Title: Phytoene dehydrogenase (PDS), Chlamydomonas reinhardtii

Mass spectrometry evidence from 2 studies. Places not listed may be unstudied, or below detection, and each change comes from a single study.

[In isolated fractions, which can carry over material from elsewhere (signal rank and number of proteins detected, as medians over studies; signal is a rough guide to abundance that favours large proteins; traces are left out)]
- thylakoids, BN-PAGE gel region | #100 of 820 (1 study)
- cultured cells, membranes | #160 of 1800 (1 study)
- cultured cells, thylakoids | #270 of 2200 (1 study)